**Eif2b1 (Translation initiation factor eIF2B subunit alpha) in Rattus norvegicus [Q64270]**

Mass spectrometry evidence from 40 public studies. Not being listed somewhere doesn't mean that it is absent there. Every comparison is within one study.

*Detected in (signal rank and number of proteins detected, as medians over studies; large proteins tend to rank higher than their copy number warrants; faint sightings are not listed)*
• spermatocytes [rank 1300 of 4300 (1 study)]
• spermatids [rank 1300 of 4200 (1 study)]
• INS-1 832/13 cells [rank 1300 of 3200 (1 study)]
• INS-1E cells [rank 2400 of 10000 (1 study)]
• RCS cells [rank 1400 of 3400 (1 study)]
• PC12 cells [rank 1500 of 3600 (3 studies, 760 to 2500)]
• cultured neuronal cells [rank 2000 of 6300 (1 study)]
• atrial cardiomyocytes [rank 1800 of 4400 (1 study)]
• primitive heart tube [rank 2400 of 7100 (1 study)]
• INS-1 cells [rank 2000 of 5000 (1 study)]
• heart primordium [rank 2500 of 7200 (1 study)]
• prostate [rank 1900 of 3900 (1 study)]
• ovary [rank 1600 of 2300 (1 study)]
• bone marrow mesenchymal stromal cells [rank 2900 of 7300 (1 study)]
• frontal cortex [rank 3000 of 6700 (1 study)]
• thymus [rank 2300 of 3800 (1 study)]
• Sertoli cells [rank 2500 of 4400 (1 study)]
• liver [rank 2800 of 5200 (2 studies, 2300 to 3200)]
• testis [rank 2900 of 5600 (1 study)]
• oligodendrocyte precursor cells [rank 2300 of 3400 (1 study)]
• skeletal muscle [rank 2300 of 3400 (1 study)]
• lateral septum [rank 2400 of 3800 (1 study)]
• kidney [rank 3300 of 7300 (3 studies, 3000 to 3400)]
• cardiomyocytes [rank 2900 of 5500 (1 study)]
• heart left ventricle [rank 2300 of 3400 (1 study)]
• NR8383 cells [rank 3100 of 6000 (1 study)]
• trigeminal ganglion [rank 2800 of 4800 (1 study)]
• kidney tubules [rank 3300 of 5900 (1 study)]
• left ventricle [rank 3300 of 5400 (1 study)]
• glomerulus [rank 3600 of 6200 (1 study)]
• right ventricle [rank 3300 of 5300 (1 study)]
• right atrium [rank 3500 of 5700 (1 study)]
• neurointermediate lobe of pituitary [rank 4100 of 7400 (2 studies, 3600 to 4500)]
• spinal cord [rank 3700 of 5700 (4 studies, 1400 to 4500)]
• left atrium [rank 3700 of 5600 (1 study)]
• hippocampus [rank 4500 of 8000 (3 studies, 3200 to 4700)]

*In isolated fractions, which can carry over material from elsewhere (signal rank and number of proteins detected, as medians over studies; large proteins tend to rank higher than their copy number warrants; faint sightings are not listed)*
• brain, synaptic vesicles [rank 660 of 3200 (1 study)]
• INS-1E cells, cytoplasm [rank 1100 of 6800 (1 study)]

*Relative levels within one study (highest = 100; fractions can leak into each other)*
• tumor cell spheroids 100, angiotumoroids 59, microvascular fragment spheroids 49
• fractions of INS-1E cells: cytoplasm 100, whole 28, membranes 12, nucleus 4

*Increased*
• morphine (10 mg/kg daily, 10 days) vs saline control [liver microsomal fraction of adult male Wistar rats]: 1.9-fold (n=3)

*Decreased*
• angiotumoroid (tumor cells plus microvascular fragments) vs tumor cell spheroid [angiotumoroids of primary rat breast tumor cells co-cultured with adipose-derived microvascular fragments in low-attachment culture vs spheroids of primary rat breast tumor cells grown in low-attachment culture]: 1.7-fold (n=4)

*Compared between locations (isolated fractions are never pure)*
• cytoplasm vs total lysate [Rattus norvegicus INS-1E cells]: 2.6-fold higher (n=3)
• membrane fraction vs total lysate [Rattus norvegicus INS-1E cells]: 2.8-fold lower (n=3)
• nucleus vs total lysate [Rattus norvegicus INS-1E cells]: 8.5-fold lower (n=3)